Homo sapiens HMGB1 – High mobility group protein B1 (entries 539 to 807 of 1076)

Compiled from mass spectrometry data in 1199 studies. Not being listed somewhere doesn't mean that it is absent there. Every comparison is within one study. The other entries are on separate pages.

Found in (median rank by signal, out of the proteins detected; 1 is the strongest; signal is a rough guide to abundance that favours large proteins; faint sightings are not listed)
  OVSAHO cells: rank 730 of 5000 (1 study)
  Mast97 cells: rank 970 of 8700 (1 study)
  tumor pericytes: rank 780 of 5600 (1 study)
  Kasumi-1 cells: rank 700 of 4300 (2 studies, 690 to 710)
  Tig120 fibroblasts: rank 630 of 3500 (1 study)
  HFFF2 cells: rank 880 of 6700 (1 study)
  PEO1 cells: rank 860 of 6300 (1 study)
  type 2 skeletal muscle fibers: rank 470 of 1900 (1 study)
  H292 cells: rank 440 of 1700 (1 study)
  intestinal organoid monolayers (Homo sapiens with microbial community): rank 870 of 6300 (1 study)
  T2 cells: rank 750 of 4700 (1 study)
  BEAS-2B cells: rank 790 of 5100 (2 studies, 140 to 1400)
  prefrontal cortex: rank 800 of 5100 (2 studies, 150 to 1400)
  UM-UC-3 cells: rank 720 of 4100 (2 studies, 700 to 740)
  naive pluripotent stem cells: rank 740 of 4300 (1 study)
  U-87 MG cells: rank 610 of 3000 (3 studies, 580 to 700)
  craniopharyngioma: rank 680 of 3600 (1 study)
  outer annulus fibrosus: rank 440 of 1500 (1 study)
  induced neurons: rank 870 of 5900 (5 studies, 130 to 2100)
  type 1 skeletal muscle fibers: rank 490 of 1900 (1 study)
  mural thrombus: rank 470 of 1700 (1 study)
  dentate gyrus: rank 800 of 4900 (1 study)
  A549-ACE2 cells: rank 920 of 6300 (1 study)
  hepatic stellate cells: rank 930 of 6400 (1 study)
  parietal cortex: rank 710 of 3700 (1 study)
  hepatocytes: rank 710 of 3700 (4 studies, 580 to 920)
  chronic lymphocytic leukemia cells: rank 740 of 4000 (2 studies, 43 to 1400)
  premotor cortex: rank 710 of 3700 (1 study)
  fibroblastic foci: rank 610 of 2700 (1 study)
  adipocytes: rank 720 of 3700 (2 studies, 530 to 910)
  A549-ACE2 cells (Homo sapiens with Severe acute respiratory syndrome coronavirus 2): rank 940 of 6300 (1 study)
  exocrine pancreas: rank 900 of 5800 (2 studies, 310 to 1500)
  iPSC-derived microglia: rank 960 of 6500 (3 studies, 160 to 1500)
  skeletal muscle organoids: rank 360 of 920 (1 study)
  urinary bladder: rank 680 of 3100 (2 studies, 390 to 970)
  chorionic villi: rank 340 of 770 (1 study)
  white matter: rank 750 of 3600 (3 studies, 670 to 840)
  cervix: rank 270 of 460 (1 study)
  follicular fluid: rank 400 of 980 (1 study)
  medulla oblongata: rank 690 of 2900 (1 study)
  THP-1 macrophages (Homo sapiens with Vaccinia virus): rank 1100 of 7200 (1 study)
  tear fluid: rank 660 of 2700 (6 studies, 300 to 1200)
  liver: rank 880 of 4700 (15 studies, middle half 500 to 1300)
  liver spheroids: rank 490 of 1500 (1 study)
  coronary artery: rank 380 of 880 (1 study)
  hippocampus: rank 830 of 4100 (2 studies, 430 to 1200)
  soleus muscle: rank 770 of 3600 (1 study)
  dental plaque (microbial community with Homo sapiens): rank 640 of 2500 (1 study)
  blood serum: rank 480 of 1300 (1 study)
  heart: rank 790 of 3500 (4 studies, 480 to 1300)
  gingival crevicular fluid (Homo sapiens with microbial community): rank 670 of 2500 (1 study)
  hair shaft: rank 280 of 440 (1 study)
  vagina (microbial community with Homo sapiens): rank 310 of 520 (1 study)
  liver microtissues: rank 490 of 1300 (1 study)
  hepatocyte spheroids: rank 800 of 3400 (2 studies, 350 to 1200)
  iPSC-derived astrocytes: rank 1100 of 6800 (4 studies, 330 to 2400)
  macrophages: rank 870 of 3900 (1 study)
  MDA-MB-435 cells: rank 640 of 2000 (1 study)
  ileal surface epithelium: rank 460 of 1100 (1 study)
  coronary artery smooth muscle cells: rank 850 of 3600 (2 studies, 700 to 1000)
  mammary gland: rank 440 of 950 (1 study)
  iris: rank 760 of 2800 (1 study)
  skeletal muscle fibers: rank 630 of 1900 (4 studies, 520 to 950)
  middle temporal gyrus: rank 830 of 3200 (1 study)
  glioblastoma primary cells: rank 820 of 3200 (1 study)
  pancreatic stroma: rank 660 of 2000 (1 study)
  NP/inner annulus fibrosus: rank 460 of 990 (1 study)
  olfactory bulb: rank 820 of 3000 (2 studies, 210 to 1400)
  osteoblasts: rank 1300 of 7100 (1 study)
  small airway: rank 770 of 2600 (1 study)
  olfactory neuroepithelial cells: rank 810 of 2900 (1 study)
  temporal lobe: rank 920 of 3800 (1 study)
  skeletal muscle: rank 700 of 2100 (15 studies, middle half 370 to 860)
  intrahepatic cholangiocarcinoma cell lines: rank 790 of 2700 (1 study)
  myocardium: rank 820 of 2800 (1 study)
  saliva: rank 460 of 900 (3 studies, 360 to 490)
  skeletal muscle myotubes: rank 920 of 3400 (2 studies, 840 to 1000)
  sensorimotor cortex: rank 900 of 3200 (1 study)
  nasal mucosa: rank 1000 of 4000 (1 study)
  surgical drain fluid: rank 670 of 1700 (1 study)
  pleura: rank 1200 of 5500 (1 study)
  placenta barrier model: rank 1400 of 7000 (1 study)
  BT12 cells: rank 800 of 2400 (1 study)
  HepaRG cells: rank 790 of 2300 (2 studies, 570 to 1000)
  carotid artery: rank 780 of 2200 (1 study)
  iPSC-derived skeletal muscle cells: rank 580 of 1200 (1 study)
  kidney tubules: rank 1300 of 5000 (1 study)
  HCA2 fibroblasts: rank 800 of 2000 (1 study)
  intervertebral disc (Homo sapiens with Mycobacterium tuberculosis): rank 680 of 1400 (1 study)
  right atrial appendage: rank 1200 of 3900 (1 study)
  RERF-LC-KJ cells: rank 1100 of 3300 (1 study)
  SW1710 cells: rank 940 of 2500 (1 study)
  NB1 cells: rank 1700 of 8300 (2 studies, 110 to 3300)
  MDA-MB-231-LM2 cells: rank 1400 of 5600 (1 study)
  myospheres: rank 950 of 2500 (1 study)
  ABC-1 cells: rank 1100 of 3300 (1 study)
  seminal vesicle: rank 830 of 1800 (1 study)
  BJ fibroblasts: rank 980 of 2500 (1 study)
  Caki-1 cells: rank 930 of 2200 (1 study)
  tubulointerstitium: rank 710 of 1300 (1 study)
  epithelium overlying fibroblastic foci: rank 1000 of 2500 (1 study)
  bile duct: rank 1100 of 2800 (2 studies, 140 to 2000)
  colon goblet cells: rank 1700 of 6800 (1 study)
  786-O cells: rank 830 of 1600 (1 study)
  UMRC-2 cells: rank 1000 of 2400 (1 study)
  epiretinal membrane: rank 750 of 1200 (1 study)
  SGBS preadipocytes: rank 1100 of 2600 (1 study)
  alveoli: rank 840 of 1400 (1 study)
  VM-Cub-1 cells: rank 1100 of 2400 (1 study)
  gastric tumor stroma: rank 940 of 1500 (1 study)
  urine: rank 1200 of 2300 (2 studies, 860 to 1500)
  HFF cells infected with parasites (Toxoplasma gondii with Homo sapiens): rank 1500 of 4000 (1 study)
  intervertebral disc: rank 920 of 1400 (1 study)
  carotid atherosclerotic plaque: rank 1400 of 3000 (2 studies, 890 to 1800)
  peripheral blood mononuclear cells: rank 1500 of 3700 (2 studies, 46 to 3000)
  occipital artery: rank 1600 of 4200 (1 study)
  mesangial cells: rank 2100 of 6800 (1 study)
  decidua: rank 1100 of 1900 (1 study)
  B-ALL cells: rank 1100 of 1800 (1 study)
  heart left ventricle: rank 2000 of 5600 (2 studies, 720 to 3300)
  substantia nigra: rank 1900 of 4800 (3 studies, 330 to 2400)
  left ventricle myocardium: rank 1500 of 2800 (1 study)
  temporal artery: rank 1900 of 4200 (1 study)
  blood: rank 1800 of 3400 (1 study)
  temporal cortex: rank 2100 of 4800 (2 studies, 1600 to 2700)
  N/TERT-1 keratinocytes: rank 2700 of 6900 (1 study)
  platelets: rank 2200 of 3800 (2 studies, 2100 to 2200)
  sperm: rank 3400 of 6300 (2 studies, 1800 to 5100)

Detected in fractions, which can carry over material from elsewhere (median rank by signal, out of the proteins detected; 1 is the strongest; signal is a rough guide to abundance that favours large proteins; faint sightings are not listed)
  MDA-MB-231 cells, perchloric acid-soluble fraction: rank 1 of 540 (1 study)
  UL3 cells, acid-soluble proteins: rank 3 of 340 (1 study)
  HD-MB03 cells, nucleus: rank 8 of 2200 (1 study)
  HEK293 cells, extracellular vesicles: rank 5 of 770 (1 study)
  KU812 cells, RNA-binding proteome: rank 9 of 1400 (1 study)
  BEAS-2B cells, nucleus: rank 22 of 3600 (1 study)
  BLaER1 cells, chromatin: rank 27 of 4800 (1 study)
  stomach, ultrafiltrate below 10 kDa: rank 18 of 1700 (1 study)
  kidney organoids, cellular fraction: rank 32 of 4100 (1 study)
  fetal cortex cerebroids, cellular CHAPS-soluble fraction: rank 29 of 2700 (1 study)
  RPE1 cells, DNA-protein cross-links: rank 29 of 2200 (1 study)
  breast cancer cell lines, culture medium: rank 27 of 1500 (1 study)
  HEK293 cells, nucleoplasm: rank 47 of 3400 (1 study)
  LNCaP cells, extracellular vesicles: rank 54 of 3800 (1 study)
  pancreatic ductal adenocarcinoma cells, secretome: rank 49 of 3100 (1 study)
  coronary artery endothelial cells, nucleus: rank 32 of 1200 (1 study)
  Caco-2 cells, culture medium: rank 49 of 2000 (1 study)
  MDS-L cells, nucleus: rank 56 of 2400 (1 study)
  MEG-01 cells, secretome: rank 57 of 2300 (1 study)
  brain microvascular endothelial cells, extracellular vesicles: rank 64 of 2900 (1 study)
  HaCaT cells, culture medium: rank 56 of 1300 (1 study)
  umbilical vein endothelial cells, mitochondria (Homo sapiens with Acinetobacter baumannii): rank 81 of 2600 (1 study)
  iPSC-derived astrocytes, culture medium: rank 90 of 3100 (1 study)
  NCCIT cells, membranes: rank 94 of 3400 (1 study)
  neutrophils, neutrophil extracellular traps: rank 41 of 640 (1 study)
  fibroblasts, cytosol (Homo sapiens with Murine respirovirus): rank 130 of 5900 (1 study)
  aorta, anion exchange early peak: rank 58 of 1200 (1 study)
  kidney organoids, extracellular matrix: rank 100 of 3500 (1 study)
  HEK293 cells, nucleus: rank 60 of 1200 (1 study)
  OMM2.5 cells, extracellular vesicles: rank 69 of 1600 (1 study)
  umbilical vein endothelial cells, mitochondria: rank 99 of 2900 (1 study)
  BEAS-2B cells, cytoplasm: rank 120 of 3800 (1 study)
  fibroblasts, cytosol: rank 150 of 6100 (1 study)
  U937-derived macrophages, culture medium: rank 26 of 180 (1 study)
  stomach, ultrafiltrate fraction (<10 kDa): rank 41 of 410 (1 study)
  MIA PaCa-2 cells, membranes: rank 100 of 2300 (1 study)
  naive pluripotent stem cells, chromatin: rank 160 of 5600 (1 study)
  U2OS cells, mitochondria-enriched membranes: rank 130 of 3900 (1 study)
  T-47D cells, extracellular vesicles: rank 57 of 690 (1 study)
  retina, RIPA buffer extract: rank 150 of 4600 (1 study)
  breast cancer bone metastatic cells, Dact1 condensates: rank 75 of 1100 (1 study)
  NCI-H2081 cells, culture medium: rank 94 of 1400 (1 study)
  spinal microtissues, culture medium: rank 73 of 830 (1 study)
  16HBE14o- cells, microvesicles: rank 160 of 3800 (1 study)
  glioblastoma cells, mitochondria-associated membranes: rank 250 of 7500 (1 study)
  retina, extracellular vesicles: rank 100 of 1300 (1 study)
  engineered vascular tissue, soluble extract: rank 270 of 8100 (1 study)
  MDA-MB-231 cells, culture medium: rank 110 of 1400 (2 studies, 45 to 180)
  HAP1 cells, mitochondria: rank 160 of 2700 (1 study)
  wound fluid, peptide fraction (<30 kDa filtrate): rank 91 of 840 (1 study)
  pancreatic cancer cell lines, culture medium: rank 180 of 2900 (2 studies, 160 to 190)
  cerebrospinal fluid, extracellular vesicles: rank 71 of 470 (1 study)
  HEK293F cells, microsomes: rank 200 of 3500 (1 study)
  WI-26 fibroblasts, culture medium: rank 150 of 2000 (1 study)
  HAP1 cells, nucleus: rank 170 of 2400 (1 study)
  Huh7 cells, cytoplasm: rank 260 of 5700 (1 study)
  U2OS cells, mitochondria: rank 160 of 2100 (1 study)
  HL-60 cells, nucleus: rank 130 of 1300 (1 study)
  HEK293 cells, soluble fraction: rank 240 of 4300 (1 study)
  MIA PaCa-2 cells, culture medium: rank 120 of 1100 (1 study)
  rhabdomyosarcoma cells, membranes: rank 240 of 4500 (1 study)
  U2OS cells, nucleus: rank 200 of 3100 (1 study)
  HEK293F cells, cytosol: rank 200 of 2900 (1 study)
  C-33 A cells, cytoplasm: rank 180 of 2300 (1 study)
  THP-1 cells, culture medium: rank 170 of 2000 (1 study)
  pancreatic cancer cell lines, cell surface: rank 230 of 3600 (1 study)
  colorectal cancer cell lines, culture medium: rank 250 of 4100 (1 study)
  HEK293T cells, lysosomes: rank 200 of 2700 (1 study)
  HEK293T cells, mitochondria: rank 210 of 2900 (1 study)
  lung cancer cell lines, culture medium: rank 260 of 4100 (1 study)
  iPSC-derived cardiac fibroblast matrix, decellularized extracellular matrix: rank 300 of 5700 (1 study)
  DiFi cells, supermeres: rank 130 of 1100 (2 studies, 89 to 180)
  lung, soluble fraction: rank 200 of 2300 (1 study)
  PANC-1 cells, culture medium: rank 150 of 1200 (1 study)
  SiHa cells, cytoplasm: rank 200 of 2200 (1 study)
  HEK293F cells, cytoplasm: rank 330 of 5700 (1 study)
  hippocampus, RIPA buffer extract: rank 290 of 4200 (1 study)
  podocytes, integrin adhesion complexes: rank 75 of 280 (1 study)
  PC-3 cells, extracellular vesicles: rank 280 of 3600 (1 study)
  HEK293 cells, cytosol: rank 280 of 3500 (1 study)
  HCT116 cells, cytoplasm: rank 260 of 3000 (2 studies, 220 to 300)
  fibroblasts, nucleus: rank 390 of 6600 (1 study)
  BJ fibroblasts, protein aggregates: rank 190 of 1500 (1 study)
  CD4+ T cells, cell surface: rank 100 of 420 (1 study)
  fibroblasts, nucleus (Homo sapiens with Murine respirovirus): rank 400 of 6600 (1 study)
  16HBE14o- cells, microvesicles (Homo sapiens with Mycobacteroides abscessus): rank 330 of 4500 (1 study)
  H522 cells, culture medium: rank 180 of 1300 (1 study)
  BxPC-3 cells, culture medium: rank 260 of 2600 (1 study)
  HCT116 cells, nucleus: rank 280 of 3100 (4 studies, 150 to 860)
  JEG-3 cells, extracellular vesicles (Homo sapiens with Zika virus): rank 210 of 1600 (1 study)
  SW1573 cells, culture medium: rank 160 of 970 (1 study)
  nasal epithelial cells, mucus: rank 330 of 4000 (1 study)
  HBEC34-KT cells, culture medium: rank 370 of 5000 (1 study)
  H1703 cells, culture medium: rank 170 of 1100 (1 study)
  skin, cellular extract: rank 200 of 1500 (1 study)
  fibroblasts, mitochondria-enriched membranes: rank 290 of 3100 (1 study)
  HEK293F cells, nucleus: rank 390 of 5100 (1 study)
  pancreatic cells, culture medium: rank 100 of 370 (1 study)
  dental pulp stem cells, culture medium: rank 260 of 2300 (1 study)
  appendix, lysosome-enriched fraction: rank 260 of 2100 (1 study)
  IMR-90 cells, soluble fraction: rank 460 of 7100 (1 study)
  blood serum, depleted of abundant proteins: rank 200 of 1200 (1 study)
  NB-19 cells, culture medium: rank 160 of 750 (1 study)
  iPSC-derived cardiomyocytes, culture medium: rank 220 of 1500 (1 study)
  lung, insoluble fraction: rank 210 of 1400 (1 study)
  retina, lysis buffer extract: rank 380 of 4400 (1 study)
  fetal cortex cerebroids, soluble ECM fraction: rank 310 of 2800 (1 study)
  bronchial epithelial cells, mucus: rank 370 of 4000 (1 study)
  engineered vascular tissue, ECM-enriched extract (guanidine): rank 540 of 7800 (1 study)
  REH cells, nucleus: rank 220 of 1400 (1 study)
  JEG-3 cells, extracellular vesicles: rank 250 of 1600 (1 study)
  salivary pellicle, 3-min pellicle: rank 130 of 470 (1 study)
  glioblastoma cells, culture medium: rank 300 of 2300 (1 study)
  H1975 cells, culture medium: rank 210 of 1200 (1 study)
  hippocampus, lysis buffer extract: rank 410 of 4300 (1 study)
  H3255 cells, culture medium: rank 180 of 840 (1 study)
  786-O cells, extracellular vesicles: rank 170 of 690 (1 study)
  HEK293T cells, microsomes: rank 510 of 6400 (1 study)
  Kelly cells, culture medium: rank 170 of 690 (1 study)
  RL95-2 cells, extracellular vesicles: rank 250 of 1400 (1 study)
  saliva, extracellular vesicles: rank 220 of 1100 (1 study)
  liver, S9 fraction: rank 200 of 850 (1 study)
  mesenchymal stem cells, culture medium: rank 210 of 950 (1 study)
  Jurkat cells, nucleus: rank 300 of 1900 (1 study)
  HCT116 cells, membranes: rank 390 of 3100 (2 studies, 320 to 450)
  OVCAR-8 cells, cell surface: rank 250 of 1300 (1 study)
  HEK293F cells, sucrose cushion pellet: rank 320 of 2000 (1 study)
  16HBE14o- cells, extracellular vesicles: rank 250 of 1200 (1 study)
  foreskin fibroblasts, cytoplasm: rank 580 of 5900 (1 study)
  aorta, whole extract: rank 270 of 1200 (1 study)
  HCC4018 cells, culture medium: rank 290 of 1500 (1 study)
  substantia nigra, neuromelanin granules: rank 330 of 1800 (1 study)
  RPE1 cells, chromatin: rank 550 of 4600 (1 study)
  brain, extracellular matrix: rank 280 of 1200 (1 study)
  MDA-MB-231 cells, extracellular vesicles: rank 380 of 2000 (1 study)
  cancer-associated fibroblasts, culture medium: rank 540 of 4100 (1 study)
  HCT116 cells, mitochondria: rank 450 of 2700 (1 study)
  SEM cells, cell surface: rank 420 of 2400 (1 study)
  trophectoderm stem cells, nanovesicles: rank 400 of 2100 (1 study)
  blood, depleted of abundant proteins: rank 290 of 1100 (1 study)
  HEK293T cells, culture medium: rank 350 of 1600 (1 study)